Rattus norvegicus Dehydrogenase/reductase SDR family member 7B (Dhrs7b)

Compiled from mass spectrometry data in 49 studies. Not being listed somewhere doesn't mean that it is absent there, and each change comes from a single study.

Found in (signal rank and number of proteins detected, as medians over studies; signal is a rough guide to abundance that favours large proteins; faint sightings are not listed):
R28 cells [rank 700 of 4200 (1 study)]
bone marrow mesenchymal stromal cells [rank 2200 of 7300 (1 study)]
biotube graft [rank 1000 of 1600 (1 study)]
neurointermediate lobe of pituitary [rank 2400 of 7400 (2 studies, 1600 to 3200)]
spinal cord [rank 2000 of 4900 (3 studies, 1700 to 3600)]
prostate [rank 1900 of 3900 (1 study)]
liver [rank 1900 of 3500 (6 studies, 990 to 3600)]
oligodendrocyte precursor cells [rank 1900 of 3400 (1 study)]
lateral septum [rank 2000 of 3800 (1 study)]
hippocampus [rank 2400 of 5200 (6 studies, 1800 to 3300)]
kidney [rank 2700 of 6200 (4 studies, 2000 to 3300)]
kidney tubules [rank 2600 of 5900 (1 study)]
atrial cardiomyocytes [rank 2200 of 4400 (1 study)]
cerebellar white matter [rank 2500 of 4900 (1 study)]
heart [rank 2600 of 5500 (4 studies, 1600 to 3200)]
primitive heart tube [rank 3000 of 7100 (1 study)]
INS-1E cells [rank 3600 of 10000 (1 study)]
heart primordium [rank 3100 of 7200 (1 study)]
cultured neuronal cells [rank 2900 of 6300 (1 study)]
left ventricle [rank 2700 of 5400 (1 study)]
INS-1 cells [rank 2700 of 5000 (1 study)]
testis [rank 2500 of 4200 (2 studies, 1900 to 3000)]
NR8383 cells [rank 3000 of 6000 (1 study)]
cerebellum molecular layer [rank 2900 of 5100 (1 study)]
glomerulus [rank 3200 of 6200 (1 study)]
brain [rank 2700 of 3900 (3 studies, 1900 to 3300)]
heart left ventricle [rank 2700 of 3900 (1 study)]
Sertoli cells [rank 2900 of 4400 (1 study)]
submandibular gland [rank 3000 of 4700 (1 study)]
right atrium [rank 3400 of 5700 (1 study)]
medial amygdala [rank 3100 of 4500 (1 study)]
left atrium [rank 3400 of 5600 (1 study)]
right ventricle [rank 3400 of 5300 (1 study)]
frontal cortex [rank 4100 of 6700 (1 study)]

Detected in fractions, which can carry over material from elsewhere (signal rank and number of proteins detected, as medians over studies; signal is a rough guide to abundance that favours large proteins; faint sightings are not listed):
INS-1E cells, nucleus [rank 1600 of 9300 (1 study)]
L6 myoblasts, membranes [rank 1400 of 6200 (1 study)]
INS-1E cells, membranes [rank 2000 of 9300 (1 study)]

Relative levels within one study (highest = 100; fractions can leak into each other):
fractions of INS-1E cells: nucleus 100, membranes 56, whole 25, cytoplasm 7

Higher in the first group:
angiotumoroids of primary rat breast tumor cells co-cultured with adipose-derived microvascular fragments in low-attachment culture vs spheroids of rat adipose-derived microvascular fragments grown in low-attachment culture; angiotumoroid (tumor cells plus microvascular fragments) vs microvascular fragment spheroid: 1.7x (n=4)
spinal cord of adult Sprague-Dawley rats; cryoapplication spinal cord injury site vs intact (15 h): 1.8x (n=2)

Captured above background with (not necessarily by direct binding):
streptavidin pull-downs of pacSph-labelled sphingolipid-protein complexes from Sgpl1-knockout rat Ins1E cells; UV crosslinking vs no UV, after pacSph labelling: 3.3x (n=4, technical repeats)
RFP-Trap pull-downs from neonatal rat ventricular myocytes; PDE2A2-mCherry pull-down vs mCherry alone: quantified only in PDE2A2 bait (n=3)

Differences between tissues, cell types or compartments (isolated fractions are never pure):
Rattus norvegicus INS-1E cells; membrane fraction vs total lysate: 1.8x higher (n=3)
Rattus norvegicus INS-1E cells; nucleus vs total lysate: 3.7x higher (n=3)
Rattus norvegicus; lung vs kidney: 2.4x lower (n=4)
Rattus norvegicus; leg muscle vs kidney: 2.5x lower (n=4)